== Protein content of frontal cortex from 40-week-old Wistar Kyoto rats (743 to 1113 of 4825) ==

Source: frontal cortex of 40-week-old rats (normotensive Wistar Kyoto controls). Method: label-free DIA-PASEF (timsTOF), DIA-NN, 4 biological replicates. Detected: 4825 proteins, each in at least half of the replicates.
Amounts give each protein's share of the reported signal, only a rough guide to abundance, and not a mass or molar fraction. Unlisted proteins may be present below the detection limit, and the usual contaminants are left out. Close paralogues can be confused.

symbol	accession	protein	amount (%)
Rhog	Q32PX6	Ras homolog family member G	0.027
Psmd11	F1LMZ8	26S proteasome non-ATPase regulatory subunit 11	0.027
Dstn	Q7M0E3	Destrin	0.027
Ube2d2	P62839	Ubiquitin-conjugating enzyme E2 D2	0.027
Ndrg4	Q9Z2L9	Protein NDRG4	0.027
Atp5mk	Q9JJW3	ATP synthase F(0) complex subunit k, mitochondrial	0.027
Rida	P52759	2-iminobutanoate/2-iminopropanoate deaminase	0.027
Ogt	P56558	UDP-N-acetylglucosamine--peptide N-acetylglucosaminyltransferase 110 kDa subunit	0.027
LOC103692210	A0A8I6G807	40S ribosomal protein S12	0.027
Ndufa10	Q561S0	NADH dehydrogenase [ubiquinone] 1 alpha subcomplex subunit 10, mitochondrial	0.027
Thop1	P24155	Thimet oligopeptidase	0.027
Ppp1r7	Q5HZV9	Protein phosphatase 1 regulatory subunit 7	0.027
Ppp3cb	P20651	Serine/threonine-protein phosphatase 2B catalytic subunit beta isoform	0.027
Rps10	P63326	Small ribosomal subunit protein eS10	0.026
Nudt3	Q566C7	Diphosphoinositol polyphosphate phosphohydrolase 1	0.026
Gas7	O55148	Growth arrest-specific protein 7	0.026
Idh1	P41562	Isocitrate dehydrogenase [NADP] cytoplasmic	0.026
Rps18	P62271	Small ribosomal subunit protein uS13	0.026
Pnpo	O88794	Pyridoxine-5'-phosphate oxidase	0.026
Pfkl	P30835	ATP-dependent 6-phosphofructokinase, liver type	0.026
Cdc42	Q8CFN2	Cell division control protein 42 homolog	0.026
Dlg1	Q62696	Disks large homolog 1	0.026
Arl6	A0A8I6G6V6	Isoform of B1WC73, ADP-ribosylation factor-like protein 6	0.026
Ndufa6	D4A3V2	NADH dehydrogenase [ubiquinone] 1 alpha subcomplex subunit 6	0.026
Naxd	D4AAT7	ATP-dependent (S)-NAD(P)H-hydrate dehydratase	0.026
Hspa4l	F7F2F3	Isoform of P83581, Heat shock protein family A (Hsp70) member 4 like	0.026
Gprin1	A0A8I6AJM0	G protein-regulated inducer of neurite outgrowth 1	0.026
Gabrb1	P15431	Gamma-aminobutyric acid receptor subunit beta-1	0.026
Gnaq	P82471	Guanine nucleotide-binding protein G(q) subunit alpha	0.026
Ap3m2	P53678	AP-3 complex subunit mu-2	0.026
Tsn	A0A8J8YNL9	Isoform of E9PT79, Translin	0.026
Eif4e	P63074	Eukaryotic translation initiation factor 4E	0.026
Rpl22	P47198	Large ribosomal subunit protein eL22	0.026
Sugt1	B0BN85	Protein SGT1 homolog	0.026
Nars1	F1LPV0	asparagine--tRNA ligase	0.026
Psmd13	B0BN93	26S proteasome non-ATPase regulatory subunit 13	0.026
Fus	Q5PQK2	FUS RNA binding protein	0.026
Scg2	P10362	Secretogranin-2	0.026
Ap3d1	A0A8I6AM24	Isoform of B5DFK6, Adaptor related protein complex 3 subunit delta 1	0.026
Dyrk1a	Q63470	Dual specificity tyrosine-phosphorylation-regulated kinase 1A	0.026
Eci1	P23965	Enoyl-CoA delta isomerase 1, mitochondrial	0.026
Cask	Q62915	Peripheral plasma membrane protein CASK	0.025
Rpsa	P38983	Small ribosomal subunit protein uS2	0.025
Actn4	Q9QXQ0	Alpha-actinin-4	0.025
G6pdx	P05370	Glucose-6-phosphate 1-dehydrogenase	0.025
Ndufa12	F1LXA0	NADH dehydrogenase [ubiquinone] 1 alpha subcomplex subunit 12	0.025
Psma4	P21670	Proteasome subunit alpha type-4	0.025
Ndufb3	A0A8I5Y9A4	NADH dehydrogenase [ubiquinone] 1 beta subcomplex subunit 3	0.025
Mrc1	A0A8I5XVS2	Isoform of D3ZD31, Mannose receptor, C type 1	0.025
Psmd1	O88761	26S proteasome non-ATPase regulatory subunit 1	0.025
Rab18	Q5EB77	Ras-related protein Rab-18	0.025
Ndufa9	Q5BK63	NADH dehydrogenase [ubiquinone] 1 alpha subcomplex subunit 9, mitochondrial	0.025
Arpp19	Q712U5	cAMP-regulated phosphoprotein 19	0.025
Gsta4	P14942	Glutathione S-transferase alpha-4	0.025
AABR07025010.1	D3ZGY4	Glyceraldehyde-3-phosphate dehydrogenase, pseudogene 2	0.025
Sfxn1	Q63965	Sideroflexin-1	0.025
Sec14l2	Q99MS0	SEC14-like protein 2	0.025
Synj2bp	Q9WVJ4	Synaptojanin-2-binding protein	0.025
Appl1	D3ZWA8	Adaptor protein, phosphotyrosine interacting with PH domain and leucine zipper 1	0.025
Itgav	A0A0G2JVZ6	Isoform of F1LZX9, Integrin subunit alpha V	0.025
Slc6a11	P31647	Sodium- and chloride-dependent GABA transporter 3	0.025
Rps28	P62859	Small ribosomal subunit protein eS28	0.025
Psmb4	P34067	Proteasome subunit beta type-4	0.025
Palm	Q920Q0	Paralemmin-1	0.025
Adap1	O88768	ArfGAP with dual PH domains 1	0.025
Celf2	Q792H5	CUGBP Elav-like family member 2	0.025
Fahd1	Q6AYQ8	Oxaloacetate tautomerase FAHD1, mitochondrial	0.025
Armc1	B0BN83	Armadillo repeat-containing protein 1	0.025
Slc4a4	Q9JI66	Electrogenic sodium bicarbonate cotransporter 1	0.025
Pdhx	A0A0G2JZH8	Dihydrolipoamide acetyltransferase component of pyruvate dehydrogenase complex	0.025
Dnajc6	A0A0G2JY26	Isoform of A0A8I5ZWX0, DnaJ heat shock protein family (Hsp40) member C6	0.025
Acat1	P17764	Acetyl-CoA acetyltransferase, mitochondrial	0.025
Elob	P62870	Elongin-B	0.025
Tpm2	P58775	Tropomyosin beta chain	0.025
Psmf1	Q5XIU5	Proteasome inhibitor PI31 subunit	0.025
Pitpnm2	A0A8I6AUE0	Phosphatidylinositol transfer protein, membrane-associated 2	0.025
Dclk2	Q5MPA9	Serine/threonine-protein kinase DCLK2	0.025
Cyrib	A0A0G2JXI6	CYFIP related Rac1 interactor B	0.024
Rps11	P62282	Small ribosomal subunit protein uS17	0.024
Anxa11	F7FLB7	Annexin	0.024
Rps15a	P62246	Small ribosomal subunit protein uS8	0.024
Wasf1	Q5BJU7	Actin-binding protein WASF1	0.024
Psap	P10960	Prosaposin	0.024
Rpl21	P20280	Large ribosomal subunit protein eL21	0.024
Ank3	O70511	Ankyrin-3	0.024
Ube2o	A0A8I6A0W6	Ubiquitin-conjugating enzyme E2O	0.024
Grm3	P31422	Metabotropic glutamate receptor 3	0.024
Rab35	Q5U316	Ras-related protein Rab-35	0.024
Pde1b	Q01066	Dual specificity calcium/calmodulin-dependent 3',5'-cyclic nucleotide phosphodiesterase 1B	0.024
Arhgef2	Q5FVC2	Rho guanine nucleotide exchange factor 2	0.024
Cttnbp2	Q2IBD4	Cortactin-binding protein 2	0.024
Coro1b	O89046	Coronin-1B	0.024
RGD1563861	A0A8I5ZQF6	Similar to ribosomal protein L10	0.024
Pcsk1n	Q9QXU9	ProSAAS	0.024
C1qbp	O35796	Complement component 1 Q subcomponent-binding protein, mitochondrial	0.024
Actn1	Q9Z1P2	Alpha-actinin-1	0.024
Usp9x	A0A0G2K2C7	ubiquitinyl hydrolase 1	0.024
Epm2aip1	F1M471	EPM2A interacting protein 1	0.024
Sec31a	Q9Z2Q1	Protein transport protein Sec31A	0.024
Mbnl2	F2Z3T4	Muscleblind-like protein 2	0.024
Gnaz	P19627	Guanine nucleotide-binding protein G(z) subunit alpha	0.024
Pdap1	Q62785	28 kDa heat- and acid-stable phosphoprotein	0.024
Prkcsh	A0A8I6ADW9	Isoform of B1WC34, Glucosidase 2 subunit beta	0.024
Itpka	P17105	Inositol-trisphosphate 3-kinase A	0.024
Rap2b	P61227	Ras-related protein Rap-2b	0.024
Vps26b	B1WBS4	VPS26 retromer complex component B	0.024
Hnrnpa3	Q6URK4	Heterogeneous nuclear ribonucleoprotein A3	0.024
Psmd6	F7FGV7	Proteasome 26S subunit, non-ATPase 6	0.024
Dlg2	Q63622	Disks large homolog 2	0.023
Ehd1	Q641Z6	EH domain-containing protein 1	0.023
Plch2	A0A8I6GE85	Isoform of A0A8I5ZPH5, Phosphoinositide phospholipase C	0.023
Tiprl	A2VCX1	TIP41-like protein	0.023
Tars1	Q5XHY5	Threonine--tRNA ligase 1, cytoplasmic	0.023
Rps13	P62278	Small ribosomal subunit protein uS15	0.023
Pnp	P85973	Purine nucleoside phosphorylase	0.023
Flot2	Q9Z2S9	Flotillin-2	0.023
Bdh1	P29147	D-beta-hydroxybutyrate dehydrogenase, mitochondrial	0.023
Actr2	Q5M7U6	Actin-related protein 2	0.023
Ermn	Q5RJL0	Ermin	0.023
Adh5	P12711	Alcohol dehydrogenase class-3	0.023
Lrrc47	F1LT49	Leucine rich repeat containing 47	0.023
Calb2	P47728	Calretinin	0.023
Nptx1	P47971	Neuronal pentraxin-1	0.023
Cct4	Q7TPB1	T-complex protein 1 subunit delta	0.023
Eipr1	Q5PPK9	EARP and GARP complex-interacting protein 1	0.023
Trim2	D3ZQG6	Tripartite motif-containing protein 2	0.023
Acad9	B1WC61	Complex I assembly factor ACAD9, mitochondrial	0.023
Adam23	A0A8I6AMQ9	Isoform of A0A8I6A4T9, ADAM metallopeptidase domain 23	0.023
Rufy3	Q5FVJ0	Protein RUFY3	0.023
Ddx3x	D4ADE8	RNA helicase	0.023
Por	P00388	NADPH--cytochrome P450 reductase	0.023
Rpl23a	P62752	Large ribosomal subunit protein uL23	0.023
Psmc2	Q63347	26S proteasome regulatory subunit 7	0.023
Opcml	P32736	Opioid-binding protein/cell adhesion molecule	0.023
Txnrd1	O89049	Thioredoxin reductase 1, cytoplasmic	0.023
Atic	O35567	Bifunctional purine biosynthesis protein ATIC	0.023
Rpl14	Q63507	Large ribosomal subunit protein eL14	0.023
Hint2	D4AB01	Histidine triad nucleotide binding protein 2	0.023
Slc32a1	O35458	Vesicular inhibitory amino acid transporter	0.023
Sgip1	P0DJJ3	SH3-containing GRB2-like protein 3-interacting protein 1	0.023
Slc2a1	P11167	Solute carrier family 2, facilitated glucose transporter member 1	0.023
Rplp0	P19945	Large ribosomal subunit protein uL10	0.023
Ggt7	Q99MZ4	Glutathione hydrolase 7	0.023
Pls3	Q63598	Plastin-3	0.023
Dpp3	O55096	Dipeptidyl peptidase 3	0.023
Snd1	Q66X93	Staphylococcal nuclease domain-containing protein 1	0.023
Apc	P70478	Adenomatous polyposis coli protein	0.023
Ociad1	Q5XIG4	OCIA domain-containing protein 1	0.023
Ewsr1	A0A0G2K850	Isoform of B1WC50, EWS RNA-binding protein 1	0.022
Stx12	G3V7P1	Syntaxin-12	0.022
Rplp2	P02401	Large ribosomal subunit protein P2	0.022
Cavin1	P85125	Caveolae-associated protein 1	0.022
Cttn	Q66HL2	Src substrate cortactin	0.022
Hace1	D3ZBM7	E3 ubiquitin-protein ligase HACE1	0.022
Vdac3	Q9R1Z0	Non-selective voltage-gated ion channel VDAC3	0.022
Gng13	G3V8Y0	G protein gamma domain-containing protein	0.022
Ak5	M0R7U1	Adenylate kinase 5	0.022
Aco1	Q63270	Cytoplasmic aconitate hydratase	0.022
Itih3	Q63416	Inter-alpha-trypsin inhibitor heavy chain H3	0.022
Kif21a	A0A8I6A1X3	Isoform of D3ZCG2, Kinesin family member 21A	0.022
Cisd3	A0A0G2JW34	Isoform of D3ZV37, CDGSH iron sulfur domain 3	0.022
Tmed9	Q5I0E7	Transmembrane emp24 domain-containing protein 9	0.022
Srsf1	A0A8I6GMR8	Isoform of D4A9L2, Serine/arginine-rich splicing factor 1	0.022
Ppp3r1	P63100	Calcineurin subunit B type 1	0.022
Xpnpep1	O54975	Xaa-Pro aminopeptidase 1	0.022
Cbr1	P47727	Carbonyl reductase [NADPH] 1	0.022
Gsn	Q68FP1	Gelsolin	0.022
Fam162a	Q4QQV3	Protein FAM162A	0.022
Kyat1	Q08415	Kynurenine--oxoglutarate transaminase 1	0.022
Ppa2	A0A8I5ZZ13	Isoform of D4A830, inorganic diphosphatase	0.022
Blvra	P46844	Biliverdin reductase A	0.022
Cops5	F7EUU4	COP9 signalosome subunit 5	0.022
Phyhipl	Q6AYN4	Phytanoyl-CoA hydroxylase-interacting protein-like	0.022
Etf1	Q5U2Q7	Eukaryotic peptide chain release factor subunit 1	0.022
Tbca	Q6PEC1	Tubulin-specific chaperone A	0.022
Gstt3	A0A8I5ZLR0	glutathione transferase	0.022
Slc27a4	G3V7V3	Solute carrier family 27 member 4	0.022
Pde1a	A0A0G2K2K1	Isoform of A0A8I6A416, Phosphodiesterase	0.022
Relch	D3ZJ01	Isoform of A0A8I5ZRA1, RAB11 binding and LisH domain, coiled-coil and HEAT repeat containing	0.022
Tuba8	Q6AY56	Tubulin alpha-8 chain	0.022
Rap1gap	F1LV89	Rap1 GTPase-activating protein	0.022
Aldh1b1	Q66HF8	Aldehyde dehydrogenase X, mitochondrial	0.022
Dag1	F1M8K0	Dystroglycan 1	0.022
Timm13	P62076	Mitochondrial import inner membrane translocase subunit Tim13	0.022
Slc6a9	P28572	Sodium- and chloride-dependent glycine transporter 1	0.022
Gpd2	P35571	Glycerol-3-phosphate dehydrogenase, mitochondrial	0.022
Atp1b3	Q63377	Sodium/potassium-transporting ATPase subunit beta-3	0.022
Cdc37	Q63692	Hsp90 co-chaperone Cdc37	0.022
Capn2	Q07009	Calpain-2 catalytic subunit	0.022
Nutf2	P61972	Nuclear transport factor 2	0.022
L1cam	Q05695	Neural cell adhesion molecule L1	0.022
Acp1	P41498	Low molecular weight phosphotyrosine protein phosphatase	0.022
Hspa1a/Hspa1b	P0DMW0	Heat shock 70 kDa protein 1A	0.021
Tubb6	A6IXU7	Tubulin beta chain	0.021
Ube2e1	A0A0G2K964	Isoform of F7F5A1, Ubiquitin-conjugating enzyme E2E 3	0.021
Tbcb	Q1RP74	Tubulin folding cofactor B	0.021
Cops8	Q6P4Z9	COP9 signalosome complex subunit 8	0.021
Csde1	P18395	Cold shock domain-containing protein E1	0.021
Rpl27	P61354	Large ribosomal subunit protein eL27	0.021
Ywhab	P35213	14-3-3 protein beta/alpha	0.021
Aldh1l1	P28037	Cytosolic 10-formyltetrahydrofolate dehydrogenase	0.021
Rasal1	D3ZHY9	RAS protein activator like 1	0.021
Slc6a1	P23978	Sodium- and chloride-dependent GABA transporter 1	0.021
Dguok	A0A0G2K478	Isoform of D3ZDE4, Deoxyguanosine kinase	0.021
Lrrc59	Q5RJR8	Leucine-rich repeat-containing protein 59	0.021
Cdk5	Q03114	Cyclin-dependent kinase 5	0.021
Gspt1	Q6AYD5	G1 to S phase transition 1	0.021
Rps16	P62250	Small ribosomal subunit protein uS9	0.021
Psmb7	Q9JHW0	Proteasome subunit beta type-7	0.021
Psmd2	Q4FZT9	26S proteasome non-ATPase regulatory subunit 2	0.021
Strap	Q5XIG8	Serine-threonine kinase receptor-associated protein	0.021
Ndufb8	F7F9K9	NADH dehydrogenase [ubiquinone] 1 beta subcomplex subunit 8, mitochondrial	0.021
Ivd	P12007	Isovaleryl-CoA dehydrogenase, mitochondrial	0.021
Slc2a3	Q07647	Solute carrier family 2, facilitated glucose transporter member 3	0.021
Isyna1	Q6AYK3	Inositol-3-phosphate synthase 1	0.021
Prkcd	P09215	Protein kinase C delta type	0.021
Arl3	P37996	ADP-ribosylation factor-like protein 3	0.021
Mpst	P97532	3-mercaptopyruvate sulfurtransferase	0.021
Lonp1	Q924S5	Lon protease homolog, mitochondrial	0.021
Mapre1	Q66HR2	Microtubule-associated protein RP/EB family member 1	0.021
Acyp1	A0A0G2K899	Isoform of D4A6X4, Acylphosphatase	0.021
Gad2	Q05683	Glutamate decarboxylase 2	0.021
Nlgn3	Q62889	Neuroligin-3	0.021
Chordc1	D4A4T9	Cysteine and histidine-rich domain-containing protein 1	0.021
Ehd3	Q8R491	EH domain-containing protein 3	0.021
Cars2	B2GV57	Isoform of A0A8I5ZXZ9, cysteine--tRNA ligase	0.021
Mink1	F1LP90	Misshapen-like kinase 1	0.021
Ppa1	F7EPH4	inorganic diphosphatase	0.021
Gstk1	P24473	Glutathione S-transferase kappa 1	0.021
Hnrnpm	Q62826	Heterogeneous nuclear ribonucleoprotein M	0.021
Enah	A0A0G2K6I4	Isoform of A0A8I5Y4S4, ENAH, actin regulator	0.021
Eif3g	Q5RK09	Eukaryotic translation initiation factor 3 subunit G	0.021
Ociad2	A0A8I5ZV64	OCIA domain containing 2	0.021
Eif3a	Q1JU68	Eukaryotic translation initiation factor 3 subunit A	0.021
Fam98a	Q5FWT1	Protein FAM98A	0.021
Commd3	Q6P9U3	COMM domain-containing protein 3	0.02
Tecr	Q64232	Very-long-chain enoyl-CoA reductase	0.02
Cplx2	P84087	Complexin-2	0.02
Ndufb9	B2RYW3	Isoform of M0RCM9, NADH dehydrogenase [ubiquinone] 1 beta subcomplex subunit 9	0.02
Cd44	P26051	CD44 antigen	0.02
Pclo	Q9JKS6	Protein piccolo	0.02
Uqcr10	B2RYX1	Complex III subunit 9	0.02
Ube3c	A0A1B0GWW0	Isoform of D3ZHB7, HECT-type E3 ubiquitin transferase	0.02
Selenbp1	Q8VIF7	Methanethiol oxidase	0.02
Snx3	Q5U211	Sorting nexin-3	0.02
Cdc42bpb	Q7TT49	Serine/threonine-protein kinase MRCK beta	0.02
Ptpa	F7FF51	Isoform of A0A8I5ZPZ9, Serine/threonine-protein phosphatase 2A activator	0.02
Apeh	P13676	Acylamino-acid-releasing enzyme	0.02
Gmfb	Q63228	Glia maturation factor beta	0.02
Rad23b	Q4KMA2	UV excision repair protein RAD23 homolog B	0.02
Atp8a1	A0A8I5ZXX6	Phospholipid-transporting ATPase	0.02
Ipo5	D4A781	Importin 5	0.02
Aldh4a1	P0C2X9	Delta-1-pyrroline-5-carboxylate dehydrogenase, mitochondrial	0.02
Nudt11	D3ZYH3	diphosphoinositol-polyphosphate diphosphatase	0.02
Psma7	P48004	Proteasome subunit alpha type-7	0.02
Cntnap2	A0A8I6GH02	Contactin associated protein 2	0.02
Acss1	D3ZZN3	Acetyl-coenzyme A synthetase	0.02
Prepl	Q5HZA6	Prolyl endopeptidase-like	0.02
Acan	P07897	Aggrecan core protein	0.02
Eif3i	B0BNA7	Eukaryotic translation initiation factor 3 subunit I	0.02
Ppp5c	P53042	Serine/threonine-protein phosphatase 5	0.02
Zwint	Q8VIL3	Outer kinetochore KNL1 complex subunit ZWINT	0.02
Cst3	P14841	Cystatin-C	0.02
Fam49a	A6HAQ2	CYFIP related Rac1 interactor A	0.02
Ndufs5	B5DEL8	Isoform of B5DEL8, NADH dehydrogenase [ubiquinone] iron-sulfur protein 5	0.02
Tsg101	Q6IRE4	Tumor susceptibility gene 101 protein	0.02
Nucb1	Q63083	Nucleobindin-1	0.02
Ston2	D4AB66	Stonin-2	0.02
ENSRNOG00000062828	A0A8I5ZWM5	Tr-type G domain-containing protein	0.02
Myo5a	Q9QYF3	Unconventional myosin-Va	0.02
Lrpprc	Q5SGE0	Leucine-rich PPR motif-containing protein, mitochondrial	0.02
Ampd2	Q02356	AMP deaminase 2	0.02
Etfa	P13803	Electron transfer flavoprotein subunit alpha, mitochondrial	0.02
Prep	O70196	Prolyl endopeptidase	0.02
Septin9	Q9QZR6	Septin-9	0.02
Ngef	Q5BKC9	Ephexin-1	0.02
Srpk2	A0A0G2JX62	Isoform of B1WBT4, SRSF protein kinase 2	0.02
Psmc4	Q63570	26S proteasome regulatory subunit 6B	0.02
Sgta	O70593	Small glutamine-rich tetratricopeptide repeat-containing protein alpha	0.02
Gphn	Q03555	Gephyrin	0.02
Matr3	P43244	Matrin-3	0.02
Cacybp	Q6AYK6	Calcyclin-binding protein	0.02
Mars1	A0A8I5ZKR4	Isoform of D3Z941, Methionine--tRNA ligase, cytoplasmic	0.02
Folh1	P70627	Glutamate carboxypeptidase 2	0.02
App	P08592	Amyloid-beta precursor protein	0.019
Snx6	A0A8I5ZS69	Sorting nexin	0.019
Dnaja1	P63036	DnaJ homolog subfamily A member 1	0.019
Anxa2	Q07936	Annexin A2	0.019
Cnn3	P37397	Calponin-3	0.019
Pitpnm1	Q5U2N3	Membrane-associated phosphatidylinositol transfer protein 1	0.019
Enpp6	B0BND0	Glycerophosphocholine cholinephosphodiesterase ENPP6	0.019
Aqp4	P47863	Aquaporin-4	0.019
Apoo	A0A8I6A768	Isoform of M0R7V3, MICOS complex subunit	0.019
Slc6a17	P31662	Sodium-dependent neutral amino acid transporter SLC6A17	0.019
Tsr2	A0A8I5ZLR7	Pre-rRNA-processing protein TSR2 homolog	0.019
Add3	Q62847	Gamma-adducin	0.019
Omg	F7EYB9	Oligodendrocyte-myelin glycoprotein	0.019
Cd59	P27274	CD59 glycoprotein	0.019
Kif1a	F1M4A4	Kinesin-like protein KIF1A	0.019
Strn4	F1M6V8	Striatin 4	0.019
Them4	Q566R0	Acyl-coenzyme A thioesterase THEM4	0.019
Rpl12	P23358	Large ribosomal subunit protein uL11	0.019
Ipo9	D4A857	Importin 9	0.019
Pgm2l1	D3Z955	Phosphoglucomutase 2-like 1	0.019
Slc44a1	Q8VII6	Choline transporter-like protein 1	0.019
Ubqln1	Q9JJP9	Ubiquilin-1	0.019
Vcl	P85972	Vinculin	0.019
Eef1b2	A6IPG1	Elongation factor 1-beta	0.019
Plcd1	P10688	1-phosphatidylinositol 4,5-bisphosphate phosphodiesterase delta-1	0.019
Csnk2b	P67874	Casein kinase II subunit beta	0.019
C3	P01026	Complement C3	0.019
Clip2	O55156	CAP-Gly domain-containing linker protein 2	0.019
Pak2	Q64303	Serine/threonine-protein kinase PAK 2	0.019
Lrpap1	Q99068	Alpha-2-macroglobulin receptor-associated protein	0.019
Czib	Q498R7	CXXC motif containing zinc binding protein	0.019
Sirt5	Q68FX9	NAD-dependent protein deacylase sirtuin-5, mitochondrial	0.019
Rps5	P24050	Small ribosomal subunit protein uS7	0.019
Mob4	Q9QYW3	MOB-like protein phocein	0.019
Fkbp4	Q9QVC8	Peptidyl-prolyl cis-trans isomerase FKBP4	0.019
Rps2	P27952	Small ribosomal subunit protein uS5	0.019
Nisch	Q4G017	Nischarin	0.019
Cox6a1	P10818	Cytochrome c oxidase subunit 6A1, mitochondrial	0.019
Bola2	A0A8I6AEV8	BolA family member 2, pseudogene 1	0.019
Acat2	Q5XI22	Acetyl-CoA acetyltransferase, cytosolic	0.019
Aldh3a2	P30839	Aldehyde dehydrogenase family 3 member A2	0.019
Gnl1	Q6MG06	Guanine nucleotide-binding protein-like 1	0.019
Fkbp2	A0A8I6GH88	peptidylprolyl isomerase	0.019
Rheb	Q62639	GTP-binding protein Rheb	0.019
Gps1	P97834	COP9 signalosome complex subunit 1	0.019
Osbpl1a	Q8K4M9	Oxysterol-binding protein-related protein 1	0.019
Septin2	Q91Y81	Septin-2	0.019
Gpm6b	A0A0G2JZB8	Isoform of Q9JJK1, Glycoprotein m6b	0.019
Ndufb1	P0DN35	NADH dehydrogenase [ubiquinone] 1 beta subcomplex subunit 1	0.019
Bcs1l	A6JVV4	Mitochondrial chaperone BCS1	0.019
Nbea	A0A8I6AB61	Isoform of A0A8I6AP41, Neurobeachin	0.019
Rnf14	A6J3F9	RBR-type E3 ubiquitin transferase	0.019
Nono	Q5FVM4	Non-POU domain-containing octamer-binding protein	0.019
Trim28	O08629	Transcription intermediary factor 1-beta	0.019
Dynlrb1	P62628	Dynein light chain roadblock-type 1	0.018
Rtraf	A0A8I6GBA2	Isoform of F7EMB2, RNA transcription, translation and transport factor protein	0.018
Ppp1r1a	P19103	Protein phosphatase 1 regulatory subunit 1A	0.018
Sdcbp	Q9JI92	Syntenin-1	0.018
Tom1l2	A0A0G2K9L2	Isoform of A0A8I5ZP70, Target of myb1 like 2 membrane trafficking protein	0.018
Plxnb1	D3ZDX5	Plexin B1	0.018
Sec23a	A0A0G2JZM2	Isoform of B5DFC3, Protein transport protein SEC23	0.018
Ppm1f	Q9WVR7	Protein phosphatase 1F	0.018
Wdr7	Q9ERH3	WD repeat-containing protein 7	0.018
Syngap1	Q9QUH6	Ras/Rap GTPase-activating protein SynGAP	0.018
Bphl	F7FBS0	Biphenyl hydrolase like	0.018
Mblac2	D4A249	Metallo-beta-lactamase domain containing 2	0.018
Eif3e	Q641X8	Eukaryotic translation initiation factor 3 subunit E	0.018
Agl	D4AEH9	Glycogen debranching enzyme	0.018
Cab39	A0A0G2JZH0	Calcium binding protein 39	0.018
Srsf7	A0A8I6AEZ9	Isoform of A0A8I6AFZ5, Serine and arginine rich splicing factor 7	0.018
Ass1	P09034	Argininosuccinate synthase	0.018
Iah1	Q711G3	Isoamyl acetate-hydrolyzing esterase 1 homolog	0.018
Tp53i11	B3DMA0	Tumor protein p53-inducible protein 11	0.018
Rpl36	P39032	Large ribosomal subunit protein eL36	0.018
Pip4k2a	Q9R0I8	Phosphatidylinositol 5-phosphate 4-kinase type-2 alpha	0.018
Qki	Q91XU1	KH domain-containing RNA-binding protein QKI	0.018
Pcca	P14882	Propionyl-CoA carboxylase alpha chain, mitochondrial	0.018
Clic4	Q9Z0W7	Chloride intracellular channel protein 4	0.018
Hmox2	P23711	Heme oxygenase 2	0.018
Twf2	A0A8I6A2H9	Isoform of B0BMY7, Twinfilin actin-binding protein 2	0.018
Ptprs	Q64605	Receptor-type tyrosine-protein phosphatase S	0.018
Crip2	P36201	Cysteine-rich protein 2	0.018
Arpc5l	A1L108	Actin-related protein 2/3 complex subunit 5-like protein	0.018
Nsfl1c	O35987	NSFL1 cofactor p47	0.018
Eif2s2	A6KI11	Isoform of A0A8I6G5P0, Eukaryotic translation initiation factor 2 subunit beta	0.018
Anxa7	A0A8I6A9P3	Isoform of Q6IRJ7, Annexin	0.018
Psmb6	P28073	Proteasome subunit beta type-6	0.018